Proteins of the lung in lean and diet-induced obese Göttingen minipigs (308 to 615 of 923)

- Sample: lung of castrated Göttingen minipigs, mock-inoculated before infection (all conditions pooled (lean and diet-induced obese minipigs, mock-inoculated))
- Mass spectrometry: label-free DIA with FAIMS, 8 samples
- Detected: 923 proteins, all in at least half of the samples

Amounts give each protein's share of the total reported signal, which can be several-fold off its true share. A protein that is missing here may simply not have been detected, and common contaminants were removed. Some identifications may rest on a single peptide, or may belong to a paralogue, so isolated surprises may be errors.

Rank	Gene name	Protein	Amount (ppm)	Found in
308	MARCKS	Myristoylated alanine-rich C-kinase substrate	480	8/8
309	COMMD3	COMM domain-containing protein 3	480	8/8
310	COLGALT1	procollagen galactosyltransferase	480	8/8
311	DSP	Desmoplakin	480	8/8
312	EIF3D	Eukaryotic translation initiation factor 3 subunit D	480	8/8
313	ING1	Inhibitor of growth protein	480	8/8
314	PPP2R5E	Serine/threonine-protein phosphatase 2A 56 kDa regulatory subunit	480	8/8
315	SNTB2	Beta-2-syntrophin	470	8/8
316	BUB3	Mitotic checkpoint protein BUB3	470	8/8
317	PIP4K2A	Phosphatidylinositol 5-phosphate 4-kinase type-2 alpha	470	8/8
318	TXNDC12	Thioredoxin domain-containing protein 12	470	8/8
319	CAV2	Caveolin-2	470	8/8
320	CAVIN3	Caveolae associated protein 3	470	8/8
321	PSMD6	26S proteasome non-ATPase regulatory subunit 6	460	8/8
322	RPL12	Large ribosomal subunit protein uL11	460	8/8
323	CTSZ	Cathepsin Z	460	8/8
324	K7GS22	ATP synthase F1 subunit epsilon	460	8/8
325	UBAC1	Ubiquitin-associated domain-containing protein 1	460	8/8
326	PLCD1	Phosphoinositide phospholipase C	450	8/8
327	BCAP31	B-cell receptor-associated protein	450	8/8
328	HSPA8	Heat shock protein family A (Hsp70) member 8	450	8/8
329	CD44	CD44 antigen	450	8/8
330	A0A5G2QBU3	Uncharacterized protein	450	7/8
331	MMP9	Matrix metalloproteinase-9	450	8/8
332	MYDGF	Myeloid derived growth factor	450	8/8
333	DCLK1	Serine/threonine-protein kinase DCLK1	450	8/8
334	APMAP	Adipocyte plasma membrane-associated protein	440	8/8
335	RCN1	Reticulocalbin-1	440	8/8
336	LRRC57	Leucine-rich repeat-containing protein 57	440	8/8
337	FTL	Ferritin light chain	440	7/8
338	NDUFA4	Cytochrome c oxidase subunit NDUFA4	440	8/8
339	RPL30	Large ribosomal subunit protein eL30	430	8/8
340	FABP4	Fatty acid-binding protein, adipocyte	430	8/8
341	LAMC2	Laminin subunit gamma-2	430	8/8
342	RPL37A	Large ribosomal subunit protein eL43	430	8/8
343	ABRACL	Costars family protein ABRACL	420	8/8
344	A0A8W4FMA6	LRRCT domain-containing protein	420	7/8
345	ATP6V1C1	V-type proton ATPase subunit C	420	8/8
346	VPS35	Vacuolar protein sorting-associated protein 35	420	8/8
347	DDT	D-dopachrome decarboxylase	420	8/8
348	CARHSP1	Calcium regulated heat stable protein 1	420	8/8
349	LANCL1	Glutathione S-transferase LANCL1	420	8/8
350	ETHE1	Persulfide dioxygenase ETHE1, mitochondrial	420	8/8
351	IVD	Isovaleryl-CoA dehydrogenase, mitochondrial	410	8/8
352	LRRC47	Leucine-rich repeat-containing protein 47	410	8/8
353	TES	Testin	410	8/8
354	LSM3	U6 snRNA-associated Sm-like protein LSm3	410	8/8
355	SBDS	Ribosome maturation protein SBDS	410	8/8
356	SMARCA5	SWI/SNF related, matrix associated, actin dependent regulator of chromatin, subfamily a, member 5	410	8/8
357	CLIP2	CAP-Gly domain containing linker protein 2	410	8/8
358	PZP	Alpha-2-macroglobulin	410	8/8
359	RAB1B	Ras-related protein Rab-1B	400	8/8
360	EVPL	Envoplakin	400	8/8
361	UMPS	Uridine 5'-monophosphate synthase	400	8/8
362	RAB21		400	8/8
363	ACO2	Aconitate hydratase, mitochondrial	400	8/8
364	TUBB1	Tubulin beta chain	400	8/8
365	LOC100738684	Malignant T-cell-amplified sequence	390	8/8
366	PGLYRP1	Peptidoglycan-recognition protein	390	8/8
367	ATP6V0D1	V-type proton ATPase subunit	390	8/8
368	TUFM	Elongation factor Tu	390	8/8
369	RHOA	Ras homolog family member A	390	8/8
370	PPBP	Platelet basic protein	390	7/8
371	FGG	Fibrinogen gamma chain	390	8/8
372	NUP35	Nucleoporin NUP53	390	8/8
373	TIMM9	Mitochondrial import inner membrane translocase subunit	390	8/8
374	CYB5R3	NADH-cytochrome b5 reductase 3	390	8/8
375	HNRNPH2	Heterogeneous nuclear ribonucleoprotein H2	380	7/8
376	RBBP4	Histone-binding protein RBBP4	380	8/8
377	LOC110255331	Uncharacterized protein	380	8/8
378	GNPDA1	Glucosamine-6-phosphate isomerase	380	8/8
379	IL1RN	Interleukin-1 receptor antagonist protein	380	8/8
380	RPLP2	Large ribosomal subunit protein P2	380	8/8
381	PSMD8	26S proteasome non-ATPase regulatory subunit 8	380	8/8
382	ALDH1L2	10-formyltetrahydrofolate dehydrogenase	380	8/8
383	ANP32A	Acidic leucine-rich nuclear phosphoprotein 32 family member	370	8/8
384	NEDD8	Ubiquitin-like protein NEDD8	370	8/8
385	LOC100621260	Phosphatidylcholine transfer protein	370	8/8
386	LOC100525572	Ig-like domain-containing protein	370	8/8
387	EIF5	Eukaryotic translation initiation factor 5	370	8/8
388	FGF2	Fibroblast growth factor	370	8/8
389	POGLUT3	KDEL motif-containing protein 2	370	8/8
390	PARK7	Parkinson disease protein 7 homolog	370	8/8
391	RBM17	Splicing factor 45	370	8/8
392	SF3B1	Splicing factor 3B subunit 1	370	8/8
393	RRBP1	Ribosome-binding protein 1	370	8/8
394	UBE2M	NEDD8-conjugating enzyme UBC12	370	8/8
395	PGLS	6-phosphogluconolactonase	360	8/8
396	YAP1	Transcriptional coactivator YAP1	360	8/8
397	GET3	Guided entry of tail-anchored proteins factor 3, ATPase	360	8/8
398	SUSD2	Sushi domain containing 2	360	8/8
399	SERPINB10	Serpin B10	360	8/8
400	HOPX	Homeodomain-only protein	360	8/8
401	STIP1	Stress-induced-phosphoprotein 1	360	8/8
402	PALLD	Palladin	360	8/8
403	OLFML3	Olfactomedin like 3	360	8/8
404	FKBP4	peptidylprolyl isomerase	360	8/8
405	EIF3F	Eukaryotic translation initiation factor 3 subunit F	350	8/8
406	NDUFV1	NADH dehydrogenase [ubiquinone] flavoprotein 1, mitochondrial	350	8/8
407	HNRNPM	Heterogeneous nuclear ribonucleoprotein M	350	8/8
408	NIBAN2	Niban apoptosis regulator 2	340	8/8
409	IGBP1	Immunoglobulin binding protein 1	340	8/8
410	SNRPD1	Small nuclear ribonucleoprotein Sm D1	340	8/8
411	NOP10	H/ACA ribonucleoprotein complex subunit 3	340	8/8
412	TRMT112	Multifunctional methyltransferase subunit TRM112-like protein	340	8/8
413	PRKG1	cGMP-dependent protein kinase	340	8/8
414	ARPC2	Arp2/3 complex 34 kDa subunit	340	8/8
415	HSD17B10	3-hydroxyacyl-CoA dehydrogenase type-2	330	8/8
416	SORD	Sorbitol dehydrogenase	330	7/8
417	RAB23	Ras-related protein Rab-23	330	8/8
418	HINT1	Histidine triad nucleotide binding protein 1	330	8/8
419	SELENOF	Selenoprotein F	330	8/8
420	SAP18	Histone deacetylase complex subunit SAP18	330	8/8
421	PPP1R12A	Protein phosphatase 1 regulatory subunit	330	8/8
422	MAPRE2	Microtubule-associated protein RP/EB family member 2	330	8/8
423	SEC61B	Protein transport protein Sec61 subunit beta	330	8/8
424	LAMB2	Laminin subunit beta-2	320	8/8
425	ApoN	Apolipoprotein F	320	8/8
426	GMPPB	Mannose-1-phosphate guanylyltransferase catalytic subunit beta	320	8/8
427	NDUFA7	NADH dehydrogenase [ubiquinone] 1 alpha subcomplex subunit 7	320	8/8
428	A0A287ANX9	Ig-like domain-containing protein	320	7/8
429	HDLBP	Vigilin	310	8/8
430	SHANK3	SH3 and multiple ankyrin repeat domains 3	310	8/8
431	EMD	Emerin	310	8/8
432	CEBPB	CCAAT/enhancer-binding protein	310	8/8
433	ALAD	Delta-aminolevulinic acid dehydratase	310	8/8
434	RASIP1	Ras-interacting protein 1	300	8/8
435	UPF1	Regulator of nonsense transcripts 1	300	8/8
436	CRABP1	Cellular retinoic acid-binding protein 1	300	8/8
437	PSMD14	26S proteasome non-ATPase regulatory subunit 14	300	8/8
438	RPL27	Large ribosomal subunit protein eL27	300	8/8
439	RIDA	2-iminobutanoate/2-iminopropanoate deaminase	300	8/8
440	DTX3L	E3 ubiquitin-protein ligase	300	6/8
441	GNG5	Guanine nucleotide-binding protein subunit gamma	300	8/8
442	F1STC3	Ig-like domain-containing protein	300	8/8
443	BPGM	Phosphoglycerate mutase	300	8/8
444	RPL18A	Large ribosomal subunit protein eL20	290	8/8
445	ACADL	Long-chain specific acyl-CoA dehydrogenase, mitochondrial	290	8/8
446	PPID	Peptidyl-prolyl cis-trans isomerase D	290	8/8
447	RPL7A	60S ribosomal protein L7a	290	8/8
448	MRPL12	Large ribosomal subunit protein bL12m	290	8/8
449	VARS1	Valine--tRNA ligase	290	8/8
450	LOC100512873	Antileukoproteinase	290	8/8
451	CS	Citrate synthase, mitochondrial	280	8/8
452	THOC7	THO complex subunit 7	280	8/8
453	CHMP4B	Charged multivesicular body protein 4B	280	8/8
454	DIAPH1	Protein diaphanous homolog 1	280	8/8
455	LBR	Delta(14)-sterol reductase LBR	280	8/8
456	C1QC	Complement C1q C chain	280	8/8
457	FBLN1	Fibulin-1	280	8/8
458	NUP62	Nuclear pore glycoprotein p62	280	8/8
459	IDI1	isopentenyl-diphosphate Delta-isomerase	270	8/8
460	CD68	Macrosialin	270	8/8
461	PRKAR2B	Protein kinase cAMP-dependent type II regulatory subunit beta	270	8/8
462	HSPB6	Heat shock protein beta-6	270	8/8
463	BOLA2B	BolA-like protein 2	270	8/8
464	OTUB1	Ubiquitin thioesterase	270	8/8
465	P15980	SLA class II histocompatibility antigen, DQ haplotype C alpha chain	270	7/8
466	ATP6V1F	V-type proton ATPase subunit F	270	8/8
467	FADD	FAS-associated death domain protein	270	8/8
468	INMT	Indolethylamine N-methyltransferase	270	8/8
469	A0A5G2QXT5	Ig-like domain-containing protein	270	8/8
470	PFKP	ATP-dependent 6-phosphofructokinase	270	8/8
471	ITIH1	Inter-alpha-trypsin inhibitor heavy chain H1	260	8/8
472	RUFY1	RUN and FYVE domain-containing protein 1	260	8/8
473	CA2	Carbonic anhydrase	260	8/8
474	WDR81	WD repeat-containing protein 81	260	8/8
475	LOC100736951	15 kDa protein B-like	260	5/8
476	CPNE1	Copine-1	260	8/8
477	HNMT	Histamine N-methyltransferase	260	8/8
478	DTD1	D-aminoacyl-tRNA deacylase	260	8/8
479	VAC14	Protein VAC14 homolog	260	8/8
480	RAB14	Ras-related protein Rab-14	260	8/8
481	FLOT1	Flotillin-1	260	8/8
482	SULT1A3	Sulfotransferase	260	8/8
483	STRAP	Serine-threonine kinase receptor-associated protein	250	8/8
484	FKBP3	peptidylprolyl isomerase	250	8/8
485	PFN2	Profilin	250	8/8
486	PSMC2	26S proteasome regulatory subunit 7	250	8/8
487	SUPT16H	FACT complex subunit	250	8/8
488	LGALS13	Galectin	250	6/8
489	CD177	CD177 molecule	250	8/8
490	PSMD9	26S proteasome non-ATPase regulatory subunit 9	250	8/8
491	AAMDC	Mth938 domain-containing protein	250	8/8
492	AK3	GTP:AMP phosphotransferase AK3, mitochondrial	250	8/8
493	DERPC	DERPC proline and glycine rich nuclear protein	250	8/8
494	TRIM25	E3 ubiquitin/ISG15 ligase TRIM25	250	8/8
495	NEBL	Nebulette	250	8/8
496	CST3	Cystatin C	250	8/8
497	PABPN1	Polyadenylate-binding protein 2	240	6/8
498	NDUFA12	NADH dehydrogenase [ubiquinone] 1 alpha subcomplex subunit 12	240	8/8
499	PITHD1	PITH domain-containing protein 1	240	8/8
500	LOC396684	Serpin domain-containing protein	240	8/8
501	VDAC1	Non-selective voltage-gated ion channel VDAC1	240	8/8
502	CCDC124	Coiled-coil domain containing 124	240	8/8
503	BLMH	Bleomycin hydrolase	240	8/8
504	ATP5MK	ATP synthase membrane subunit k	240	8/8
505	TEKT2	Tektin	240	8/8
506	ANK1	Ankyrin-1	240	8/8
507	PLEKHF2	Pleckstrin homology domain-containing family F member 2	240	8/8
508	PURB	Purine rich element binding protein B	240	8/8
509	RSU1	Ras suppressor protein 1	240	8/8
510	C2H19orf53	Chromosome 2 C19orf53 homolog	230	8/8
511	PECR	Peroxisomal trans-2-enoyl-CoA reductase	230	8/8
512	PDCD5	Programmed cell death protein 5	230	7/8
513	ZNF22	Zinc finger protein 22	230	7/8
514	NDUFS5	NADH dehydrogenase [ubiquinone] iron-sulfur protein 5	230	8/8
515	APRT	adenine phosphoribosyltransferase	230	8/8
516	SEPHS1	Selenide, water dikinase 1	230	8/8
517	POLR2A	DNA-directed RNA polymerase subunit	230	8/8
518	RRAD	GTP-binding protein	230	8/8
519	YARS1	Tyrosine--tRNA ligase	230	8/8
520	RGCC	Regulator of cell cycle	230	8/8
521	PURA	Purine rich element binding protein A	230	8/8
522	NDUFA2	NADH dehydrogenase [ubiquinone] 1 alpha subcomplex subunit 2	230	8/8
523	MESD	LRP chaperone MESD	230	8/8
524	AP2A1	AP-2 complex subunit alpha	220	8/8
525	CMBL	Carboxymethylenebutenolidase homolog	220	8/8
526	PLCB3	1-phosphatidylinositol 4,5-bisphosphate phosphodiesterase	220	8/8
527	HMCN1	Hemicentin-1	220	8/8
528	CERT1	Ceramide transfer protein	220	8/8
529	RBM8A	RNA-binding protein 8A	220	8/8
530	PHPT1	14 kDa phosphohistidine phosphatase	220	8/8
531	FMO3	Dimethylaniline monooxygenase [N-oxide-forming] 3	220	8/8
532	PLG	Plasminogen	220	8/8
533	CREB1	cAMP responsive element binding protein 1	220	8/8
534	CRYM	Ketimine reductase mu-crystallin	220	8/8
535	LOC106504545	Serpin domain-containing protein	220	8/8
536	NIT2	Omega-amidase NIT2	220	7/8
537	ERGIC1	Endoplasmic reticulum-Golgi intermediate compartment protein	220	8/8
538	METTL3	mRNA m(6)A methyltransferase	220	8/8
539	KLKB1	Kallikrein B1	210	8/8
540	PFKL	ATP-dependent 6-phosphofructokinase	210	8/8
541	IFIT5	Interferon induced protein with tetratricopeptide repeats 5	210	8/8
542	LOC110255360	VLIG-type G domain-containing protein	210	8/8
543	USP9X	ubiquitinyl hydrolase 1	210	8/8
544	SUMO2	Small ubiquitin-related modifier	210	8/8
545	NID1	Nidogen-1	210	8/8
546	TPM2	Tropomyosin alpha-4 chain	210	8/8
547	QSOX1	Sulfhydryl oxidase	210	8/8
548	GC	Vitamin D-binding protein	210	4/8
549	MATN1	Matrilin-1	210	7/8
550	EIF5B	Eukaryotic translation initiation factor 5B	210	8/8
551	LMOD1	Leiomodin-1	210	8/8
552	PRPS2	ribose-phosphate diphosphokinase	210	8/8
553	DYNC1H1	Cytoplasmic dynein 1 heavy chain 1	210	8/8
554	CDKN2AIP	CDKN2A interacting protein	200	8/8
555	PPP1R9B	Protein phosphatase 1 regulatory subunit 9B	200	8/8
556	TPPP	Tubulin polymerization promoting protein	200	8/8
557	NUDC	Nuclear migration protein nudC	200	8/8
558	CFL2	Cofilin-2	200	8/8
559	LSM2	U6 snRNA-associated Sm-like protein LSm2	200	8/8
560	ABI3BP	ABI family member 3 binding protein	200	7/8
561	EIF2S2	Eukaryotic translation initiation factor 2 subunit 2	200	8/8
562	RANBP1	Ran-specific GTPase-activating protein	200	8/8
563	HNRNPH1	Heteroous nuclear ribonucleoprotein H1	200	8/8
564	RNASE4	Ribonuclease 4	200	8/8
565	LRPAP1	Alpha-2-macroglobulin receptor-associated protein	200	8/8
566	WDR26	WD repeat-containing protein 26	200	6/8
567	TNXB	Tenascin XB	200	8/8
568	DOCK1	Dedicator of cytokinesis 1	200	8/8
569	COL18A1	Collagen alpha-1(XVIII) chain	200	8/8
570	OLFML1	Olfactomedin like 1	200	8/8
571	MYO1C	Unconventional myosin-Ic	200	8/8
572	DYNLL1	Dynein light chain	200	8/8
573	RABGAP1	Rab GTPase-activating protein 1	200	7/8
574	PRDX4	thioredoxin-dependent peroxiredoxin	200	8/8
575	FTH1	Ferritin	190	8/8
576	H3C15	Histone H3	190	8/8
577	MIEN1	Migration and invasion enhancer 1	190	8/8
578	NDUFB10	NADH dehydrogenase [ubiquinone] 1 beta subcomplex subunit 10	190	8/8
579	GNAQ	Guanine nucleotide-binding protein G(q) subunit alpha	190	8/8
580	ECHS1	Enoyl-CoA hydratase, mitochondrial	190	8/8
581	CLINT1	Clathrin interactor 1	190	8/8
582	NUDCD2	NudC domain-containing protein 2	190	8/8
583	CD248	Endosialin	190	8/8
584	GAPDH	Glyceraldehyde-3-phosphate dehydrogenase	190	8/8
585	SCRN3	Secernin 3	190	7/8
586	RRAS	RAS related	190	7/8
587	A0A5G2R996	KASH domain-containing protein	190	8/8
588	PRKCB		190	8/8
589	SRSF2	Serine/arginine-rich splicing factor 2	190	8/8
590	CRISP3	Cysteine rich secretory protein 3	190	8/8
591	MAPK14	mitogen-activated protein kinase	180	8/8
592	SNCG	Gamma-synuclein	180	8/8
593	COPS2	COP9 signalosome complex subunit 2	180	8/8
594	EXOC3	Exocyst complex component 3	180	8/8
595	PSMD7	26S proteasome non-ATPase regulatory subunit 7	180	8/8
596	UAP1L1	UDP-N-acetylhexosamine pyrophosphorylase-like protein 1	180	8/8
597	DHX15	ATP-dependent RNA helicase DHX15	180	8/8
598	CHCHD2	Coiled-coil-helix-coiled-coil-helix domain containing 2	180	8/8
599	PFDN6	Prefoldin subunit 6	180	8/8
600	LMAN1	Lectin, mannose binding 1	180	8/8
601	LOC100624077	Endogenous retrovirus group V member 2 Env polyprotein	180	8/8
602	DPYSL3	Dihydropyrimidinase like 3	180	8/8
603	RASA3	Ras GTPase-activating protein 3	180	8/8
604	DENR	Density-regulated protein	180	8/8
605	PDPR	Pyruvate dehydrogenase phosphatase regulatory subunit, mitochondrial	180	8/8
606	TXNDC9	Thioredoxin domain-containing protein 9	180	8/8
607	UFL1	E3 UFM1-protein ligase 1	180	8/8
608	NEK9	Serine/threonine-protein kinase Nek9	180	8/8
609	SORBS3	Sorbin and SH3 domain containing 3	180	8/8
610	GIT1	GIT ArfGAP 1	170	8/8
611	CHMP1A	Charged multivesicular body protein 1A	170	8/8
612	HCFC1	Host cell factor 1	170	8/8
613	NCF1	Neutrophil cytosolic factor 1	170	8/8
614	WDR82	WD repeat-containing protein 82	170	7/8
615	NUP88	Nucleoporin 88	170	8/8